# ATP-dependent protease La (LON) domain protein (At1g75460) in Arabidopsis thaliana [AT1G75460]

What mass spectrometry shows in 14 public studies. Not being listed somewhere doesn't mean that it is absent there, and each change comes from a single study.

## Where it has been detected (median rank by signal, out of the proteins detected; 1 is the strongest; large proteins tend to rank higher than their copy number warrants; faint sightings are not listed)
rosette; #2000 of 4000 (2 studies, 1500 to 2500)
leaf; #2000 of 3200 (2 studies, 1700 to 2300)
seedling; #3000 of 5400 (6 studies, 1900 to 4200)
whole plant; #3000 of 4600 (4 studies, 1600 to 4800)

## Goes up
whole seedlings of Arabidopsis thaliana Col-0 grown 3 days in the dark | 24 h white light vs 0 h (etiolated) | 3.3x (n=3)
whole seedlings of Arabidopsis thaliana Col-0 grown 3 days in the dark | 48 h white light vs 0 h (etiolated) | 5.7x (n=3)
whole seedlings of Arabidopsis thaliana Col-0 grown 3 days in the dark | 72 h white light vs 0 h (etiolated) | 6.6x (n=3)
whole seedlings of Arabidopsis thaliana Col-0 grown 3 days in the dark | 96 h white light vs 0 h (etiolated) | 6.4x (n=3)

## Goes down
Arabidopsis thaliana Col-0 plants | carbon starvation vs control with carbon | 39x (n=4)
Arabidopsis thaliana plants | carbon starvation vs control with carbon, in atg5 knockout | 40x (n=4)
Arabidopsis thaliana plants | carbon starvation vs control with carbon, in atg7 knockout | quantified only in atg7 control (n=4)
Arabidopsis thaliana plants | carbon starvation vs control with carbon, in atg8 nine-gene mutant | quantified only in atg8 control (n=4)